Title: Proteome of liver from diet-induced obese control mice for a beta-cell inceptor knockout (rows 1–238 of 5257)

Livers were taken from obese adult male C57BL/6J mice fed a high-fat, high-sucrose diet. These mice carried floxed inceptor alleles but no tamoxifen-inducible Ins1-Cre, so they served as controls for an adult-onset beta-cell deletion of inceptor, a receptor that ends insulin and IGF1 receptor signalling. Whole tissue was measured by label-free data-independent mass spectrometry.

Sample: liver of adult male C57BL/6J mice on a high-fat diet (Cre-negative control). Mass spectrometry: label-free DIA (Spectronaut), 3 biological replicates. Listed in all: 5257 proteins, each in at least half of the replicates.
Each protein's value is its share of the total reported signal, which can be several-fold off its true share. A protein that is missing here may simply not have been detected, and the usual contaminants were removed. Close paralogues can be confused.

Hba-a1 (Isoform of P01942, GLOBIN domain-containing protein): 24000 ppm; Gsta3 (Glutathione S-transferase A3): 22000 ppm; Atp5f1b (ATP synthase F(1) complex catalytic subunit beta, mitochondrial): 17000 ppm; H4c1 (Histone H4): 17000 ppm; Khk (Isoform of P97328, Ketohexokinase): 16000 ppm; Gapdh (Glyceraldehyde-3-phosphate dehydrogenase): 16000 ppm; Mgst1 (Microsomal glutathione S-transferase 1): 12000 ppm; Hbb-bs (GLOBIN domain-containing protein): 11000 ppm; Eef1a1 (Elongation factor 1-alpha 1): 9900 ppm; Rps4x (Small ribosomal subunit protein eS4): 8400 ppm; Glud1 (Glutamate dehydrogenase 1, mitochondrial): 8100 ppm; Aldh2 (Aldehyde dehydrogenase, mitochondrial): 7900 ppm; Sardh (Sarcosine dehydrogenase, mitochondrial): 6900 ppm; Gpx1 (Glutathione peroxidase 1): 6600 ppm; Hbb-b1 (Hemoglobin subunit beta-1): 6300 ppm; Aldh1a1 (Aldehyde dehydrogenase 1A1): 6100 ppm; Suclg1 (Succinate--CoA ligase [ADP/GDP-forming] subunit alpha, mitochondrial): 5800 ppm.
Cps1 (Carbamoyl-phosphate synthase [ammonia], mitochondrial): 5600 ppm; Ces3b (Carboxylesterase 3B): 5000 ppm; Scp2 (Sterol carrier protein 2): 4900 ppm; Glo1 (Lactoylglutathione lyase): 4500 ppm; Qdpr (Dihydropteridine reductase): 4400 ppm; Gstz1 (Isoform of Q9WVL0, Maleylacetoacetate isomerase): 4100 ppm; Ca3 (Carbonic anhydrase 3): 4100 ppm; Prdx1 (Peroxiredoxin-1): 4100 ppm; Ass1 (Argininosuccinate synthase): 4000 ppm; Ahcy (Adenosylhomocysteinase): 4000 ppm; Atp5f1c (ATP synthase F(1) complex subunit gamma, mitochondrial): 3900 ppm; Fabp1 (Fatty acid-binding protein, liver): 3800 ppm; Dbi (Acyl-CoA-binding protein): 3500 ppm; Aldh4a1 (Delta-1-pyrroline-5-carboxylate dehydrogenase, mitochondrial): 3500 ppm; Hmgcs2 (Hydroxymethylglutaryl-CoA synthase, mitochondrial): 3400 ppm; Selenbp1 (Methanethiol oxidase): 3300 ppm; Arg1 (Arginase-1): 3300 ppm.
Alb (Albumin): 3200 ppm; Ephx2 (Bifunctional epoxide hydrolase 2): 3100 ppm; Idh1 (Isocitrate dehydrogenase [NADP] cytoplasmic): 3100 ppm; Mdh1 (Malate dehydrogenase, cytoplasmic): 3100 ppm; Mat1a (S-adenosylmethionine synthase isoform type-1): 3000 ppm; Cat (Catalase): 3000 ppm; Gstm1 (Glutathione S-transferase Mu 1): 2900 ppm; Tpi1 (Triosephosphate isomerase): 2900 ppm; Ttc36 (Tetratricopeptide repeat protein 36): 2900 ppm; Cox6c (Cytochrome c oxidase subunit 6C): 2900 ppm; Hspe1 (10 kDa heat shock protein, mitochondrial): 2900 ppm; Fah (Fumarylacetoacetase): 2800 ppm; Cycs (Cytochrome c, somatic): 2800 ppm; Atp5po (ATP synthase peripheral stalk subunit OSCP, mitochondrial): 2700 ppm; Mdh2 (Malate dehydrogenase, mitochondrial): 2700 ppm; Akr7a2 (Aflatoxin B1 aldehyde reductase member 2): 2600 ppm; Krt8 (Keratin, type II cytoskeletal 8): 2600 ppm.
Sod1 (Superoxide dismutase [Cu-Zn]): 2500 ppm; Cyp2f2 (Cytochrome P450 2F2): 2400 ppm; Prdx6 (Isoform of O08709, Peroxiredoxin-6): 2400 ppm; Cox6a1 (Cytochrome c oxidase subunit 6A1, mitochondrial): 2300 ppm; Acat2 (Acetyl-CoA acetyltransferase, cytosolic): 2300 ppm; Gstm3 (Glutathione S-transferase Mu 3): 2300 ppm; Abcd3 (ATP-binding cassette sub-family D member 3): 2200 ppm; Cox5a (Cytochrome c oxidase subunit 5A, mitochondrial): 2200 ppm; H2ax (Histone H2AX): 2200 ppm; Got2 (Aspartate aminotransferase, mitochondrial): 2200 ppm; Ldha (L-lactate dehydrogenase A chain): 2100 ppm; Asl (Argininosuccinate lyase): 2100 ppm; Prdx5 (Peroxiredoxin-5, mitochondrial): 2100 ppm; Gnmt (Glycine N-methyltransferase): 2100 ppm; Aldh1l1 (Cytosolic 10-formyltetrahydrofolate dehydrogenase): 2100 ppm; Rps9 (Small ribosomal subunit protein uS4): 2000 ppm; Tkfc (Triokinase/FMN cyclase): 2000 ppm.
Oat (Ornithine aminotransferase, mitochondrial): 2000 ppm; Sord (Sorbitol dehydrogenase): 2000 ppm; Acaa1a (3-ketoacyl-CoA thiolase A, peroxisomal): 2000 ppm; Glul (Glutamine synthetase): 2000 ppm; Atp5mg (ATP synthase F(0) complex subunit g, mitochondrial): 1900 ppm; Atp5pd (ATP synthase peripheral stalk subunit d, mitochondrial): 1900 ppm; Fasn (Fatty acid synthase): 1900 ppm; Ces2c (Acylcarnitine hydrolase): 1900 ppm; Atp5f1a (ATP synthase F(1) complex subunit alpha, mitochondrial): 1900 ppm; Fh (Fumarate hydratase, mitochondrial): 1900 ppm; Rpl21 (Large ribosomal subunit protein eL21): 1800 ppm; Slc25a3 (Solute carrier family 25 member 3): 1800 ppm; Gys2 (Glycogen [starch] synthase, liver): 1800 ppm; Sod2 (Superoxide dismutase [Mn], mitochondrial): 1800 ppm; Ftl1 (Isoform of P29391, Ferritin): 1800 ppm; Adh5 (Alcohol dehydrogenase class-3): 1800 ppm; Por (NADPH--cytochrome P450 reductase): 1800 ppm.
Adh1 (Alcohol dehydrogenase 1): 1800 ppm; Hspa8 (Heat shock cognate 71 kDa protein): 1700 ppm; Pah (Phenylalanine-4-hydroxylase): 1700 ppm; Rheb (GTP-binding protein Rheb): 1700 ppm; Slc25a1 (Tricarboxylate transport protein, mitochondrial): 1700 ppm; Rps18 (Small ribosomal subunit protein uS13): 1700 ppm; Bphl (Serine hydrolase BPHL): 1700 ppm; Eif5a (Eukaryotic translation initiation factor 5A-1): 1700 ppm; Rgn (Regucalcin): 1700 ppm; Tuba4a (Tubulin alpha-4A chain): 1600 ppm; Aqp1 (Aquaporin-1): 1600 ppm; Decr1 (2,4-dienoyl-CoA reductase [(3E)-enoyl-CoA-producing], mitochondrial): 1600 ppm; Rpl7a (Large ribosomal subunit protein eL8): 1600 ppm; Gstp1 (Glutathione S-transferase P 1): 1600 ppm; Mup1 (Major urinary protein 1): 1500 ppm; Mtch2 (Mitochondrial carrier homolog 2): 1500 ppm; Rida (2-iminobutanoate/2-iminopropanoate deaminase): 1500 ppm.
Selenbp2 (Isoform of Q63836, Selenium-binding protein 2): 1500 ppm; Gstm2 (Glutathione S-transferase Mu 2): 1500 ppm; Acads (Short-chain specific acyl-CoA dehydrogenase, mitochondrial): 1500 ppm; Fam162a (Protein FAM162A): 1500 ppm; Acadm (Medium-chain specific acyl-CoA dehydrogenase, mitochondrial): 1500 ppm; H2bc7 (Histone H2B type 1-F/J/L): 1400 ppm; Rdh16f1 (Rdh16f1 readthrough, RDH16 family member 1): 1400 ppm; Ppib (Peptidyl-prolyl cis-trans isomerase B): 1400 ppm; Uox (Uricase): 1400 ppm; Rps26 (Small ribosomal subunit protein eS26): 1400 ppm; Cyb5a (Cytochrome b5): 1400 ppm; Rpl18a (Large ribosomal subunit protein eL20): 1400 ppm; Bola3 (BolA-like protein 3): 1300 ppm, found in 2 of 3; Rpl10a (Isoform of P53026, Ribosomal protein): 1300 ppm; Hibch (3-hydroxyisobutyryl-CoA hydrolase, mitochondrial): 1300 ppm; Mup14 (Lipocln_cytosolic_FA-bd_dom domain-containing protein): 1300 ppm; Pcx (Isoform of Q05920, Pyruvate carboxylase): 1300 ppm.
Sult1a1 (Isoform of P52840, Sulfotransferase): 1300 ppm; Cox7b (Cytochrome c oxidase subunit 7B, mitochondrial): 1200 ppm; Slc27a2 (Long-chain fatty acid transport protein 2): 1200 ppm; Aldh3a2 (Aldehyde dehydrogenase family 3 member A2): 1200 ppm; Nme1 (Nucleoside diphosphate kinase A): 1200 ppm; Atp5mj (ATP synthase F(0) complex subunit j, mitochondrial): 1200 ppm; Clpp (ATP-dependent Clp protease proteolytic subunit, mitochondrial): 1200 ppm; Hsp90b1 (Endoplasmin): 1200 ppm; Tmem254 (Transmembrane protein 254): 1200 ppm; Ssr1 (Translocon-associated protein subunit alpha): 1200 ppm; P4hb (Protein disulfide-isomerase): 1200 ppm; Mthfd1 (C-1-tetrahydrofolate synthase, cytoplasmic): 1200 ppm; Nav3 (Neuron navigator 3): 1200 ppm; Acat1 (Acetyl-CoA acetyltransferase, mitochondrial): 1200 ppm; Rpl12 (Large ribosomal subunit protein uL11): 1100 ppm; Slc25a5 (ADP/ATP translocase 2): 1100 ppm; Ebp (3-beta-hydroxysteroid-Delta(8),Delta(7)-isomerase): 1100 ppm.
Uqcrc2 (Cytochrome b-c1 complex subunit 2, mitochondrial): 1100 ppm; Hsp90ab1 (Heat shock protein HSP 90-beta): 1100 ppm; Tmt1b (Thiol S-methyltransferase TMT1B): 1100 ppm; Baat (Bile acid-CoA:amino acid N-acyltransferase): 1100 ppm; Bhmt (Betaine--homocysteine S-methyltransferase 1): 1100 ppm; Haao (3-hydroxyanthranilate 3,4-dioxygenase): 1100 ppm; Hint1 (Adenosine 5'-monophosphoramidase HINT1): 1100 ppm; Akr1a1 (Aldo-keto reductase family 1 member A1): 1100 ppm; Rpl35 (Large ribosomal subunit protein uL29): 1100 ppm; Rhoa (Transforming protein RhoA): 1100 ppm; Hnrnpa2b1 (Heterogeneous nuclear ribonucleoproteins A2/B1): 1100 ppm; Aco1 (Cytoplasmic aconitate hydratase): 1100 ppm; Rpl27 (Large ribosomal subunit protein eL27): 1100 ppm; Inmt (Indolethylamine N-methyltransferase): 1100 ppm; Tkt (Transketolase): 1000 ppm; Rps6 (Small ribosomal subunit protein eS6): 1000 ppm; Ehhadh (Peroxisomal bifunctional enzyme): 1000 ppm.
Mif (Macrophage migration inhibitory factor): 1000 ppm; Eci1 (Enoyl-CoA delta isomerase 1, mitochondrial): 1000 ppm; Acadl (Isoform of P51174, Long-chain specific acyl-CoA dehydrogenase, mitochondrial): 1000 ppm; Gstt1 (Glutathione S-transferase theta-1): 1000 ppm; Slc25a11 (Mitochondrial 2-oxoglutarate/malate carrier protein): 1000 ppm; Phb2 (Prohibitin-2): 1000 ppm; Acaa2 (3-ketoacyl-CoA thiolase, mitochondrial): 1000 ppm; Cyp2a5 (Isoform of P20852, Cyp2a4 protein): 1000 ppm; Hsd17b4 (Peroxisomal multifunctional enzyme type 2): 990 ppm; Gsto1 (Glutathione S-transferase omega-1): 990 ppm; Acadvl (Very long-chain specific acyl-CoA dehydrogenase, mitochondrial): 980 ppm; Pygl (Glycogen phosphorylase, liver form): 980 ppm; Ndufv1 (NADH dehydrogenase [ubiquinone] flavoprotein 1, mitochondrial): 980 ppm; Pabpc1 (Polyadenylate-binding protein 1): 980 ppm; Cox6b1 (Cytochrome c oxidase subunit 6B1): 970 ppm; Arf3/Arf1 (ADP-ribosylation factor 3): 960 ppm; Rpl27a (Large ribosomal subunit protein uL15): 960 ppm.
Tst (Thiosulfate sulfurtransferase): 950 ppm; Qprt (Nicotinate-nucleotide pyrophosphorylase [carboxylating]): 950 ppm; Aldob (Fructose-bisphosphate aldolase B): 940 ppm; Aspdh (Aspartate dehydrogenase domain-containing protein): 930 ppm; Ddt (D-dopachrome decarboxylase): 930 ppm; Suclg2 (Succinate--CoA ligase [GDP-forming] subunit beta, mitochondrial): 920 ppm; Rpl26 (Large ribosomal subunit protein uL24): 920 ppm; Rdx (Radixin): 910 ppm; Ces2a (Pyrethroid hydrolase Ces2a): 910 ppm; Gpd1 (Glycerol-3-phosphate dehydrogenase [NAD(+)], cytoplasmic): 900 ppm; Nadk2 (NAD kinase 2, mitochondrial): 890 ppm; Lactb2 (Endoribonuclease LACTB2): 890 ppm; Pdzk1 (Isoform of Q9JIL4, Na(+)/H(+) exchange regulatory cofactor NHE-RF3): 870 ppm; Ctsd (Cathepsin D): 870 ppm; Akr1c6 (Estradiol 17 beta-dehydrogenase 5): 870 ppm; Ak2 (Adenylate kinase 2, mitochondrial): 850 ppm; Cltc (Clathrin heavy chain 1): 850 ppm.
Ephx1 (Epoxide hydrolase 1): 850 ppm; Got1 (Aspartate aminotransferase, cytoplasmic): 850 ppm; Rack1 (Small ribosomal subunit protein RACK1): 850 ppm; Ugdh (UDP-glucose 6-dehydrogenase): 850 ppm; Vdac1 (Non-selective voltage-gated ion channel VDAC1): 840 ppm; Acox1 (Peroxisomal acyl-coenzyme A oxidase 1): 840 ppm; Amdhd1 (Probable imidazolonepropionase): 830 ppm; Uqcrb (Cytochrome b-c1 complex subunit 7): 830 ppm; Decr2 (Peroxisomal 2,4-dienoyl-CoA reductase [(3E)-enoyl-CoA-producing]): 830 ppm; Pcbd1 (Pterin-4-alpha-carbinolamine dehydratase): 820 ppm; Sult2a8 (Sulfotransferase 2A8): 820 ppm; Ces1d (Carboxylesterase 1D): 820 ppm; Pgk1 (Phosphoglycerate kinase 1): 810 ppm; Gm20390 (Gm20390 readthrough, Nucleoside diphosphate kinase): 810 ppm; Alad (Delta-aminolevulinic acid dehydratase): 810 ppm; Hsd17b10 (Isoform of O08756, 17beta-hydroxysteroid dehydrogenase type 10/short chain L-3-hydroxyacyl-CoA dehydrogenase): 810 ppm; Uroc1 (Urocanate hydratase): 810 ppm.
Spr (Isoform of Q64105, Sepiapterin reductase): 800 ppm; Kyat3 (Kynurenine--oxoglutarate transaminase 3): 800 ppm; Hint2 (Adenosine 5'-monophosphoramidase HINT2): 800 ppm; Ndufv2 (NADH dehydrogenase [ubiquinone] flavoprotein 2, mitochondrial): 800 ppm; Rpl32 (Large ribosomal subunit protein eL32): 800 ppm; Ganab (Neutral alpha-glucosidase AB): 790 ppm; Acot1 (Acyl-coenzyme A thioesterase 1): 790 ppm; Pbld1 (Phenazine biosynthesis-like domain-containing protein 1): 790 ppm; Coasy (Bifunctional coenzyme A synthase): 790 ppm; Gchfr (GTP cyclohydrolase 1 feedback regulatory protein): 790 ppm; Rpl15 (Large ribosomal subunit protein eL15): 770 ppm; Mettl26 (Methyltransferase-like 26): 770 ppm; Hspa5 (Endoplasmic reticulum chaperone BiP): 770 ppm; Rpl6 (Large ribosomal subunit protein eL6): 760 ppm; Rpl18 (Large ribosomal subunit protein eL18): 760 ppm; Pdia4 (Protein disulfide-isomerase A4): 750 ppm; Cyp2a12 (Cytochrome P450 2A12): 750 ppm.
Aldh7a1 (Alpha-aminoadipic semialdehyde dehydrogenase): 740 ppm; Psmb6 (Proteasome subunit beta type-6): 740 ppm; Cacna1e (Voltage-dependent R-type calcium channel subunit alpha-1E): 740 ppm, found in 2 of 3; Pgrmc1 (Membrane-associated progesterone receptor component 1): 740 ppm; Cstb (Cystatin-B): 740 ppm; Acad11 (Acyl-CoA dehydrogenase family member 11): 740 ppm; Cox5b (Cytochrome c oxidase subunit 5B, mitochondrial): 730 ppm; Tgtp2/Tgtp1 (T-cell-specific guanine nucleotide triphosphate-binding protein 2): 730 ppm; Rps15 (Small ribosomal subunit protein uS19): 730 ppm; Gcdh (Glutaryl-CoA dehydrogenase, mitochondrial): 730 ppm; Fkbp2 (Peptidyl-prolyl cis-trans isomerase FKBP2): 730 ppm; Sec14l2 (SEC14-like protein 2): 720 ppm; Pklr (Isoform of P53657, Pyruvate kinase): 720 ppm; 4931406C07Rik (Ester hydrolase C11orf54 homolog): 720 ppm; Ndufa4 (Cytochrome c oxidase subunit NDUFA4): 720 ppm; Lypla1 (Acyl-protein thioesterase 1): 720 ppm; Rdh7 (Retinol dehydrogenase 7): 710 ppm.

Hepatic enzymes of nitrogen and amino-acid metabolism (Cps1, Ass1, Arg1, Glud1, Sardh, Ahcy, Mat1a) and detoxifying glutathione enzymes (Gsta3, Mgst1, Gpx1, Gstm1) are prominent. Ketohexokinase, the first enzyme of fructose metabolism, also ranks high. Haemoglobin chains reflect blood in the liver.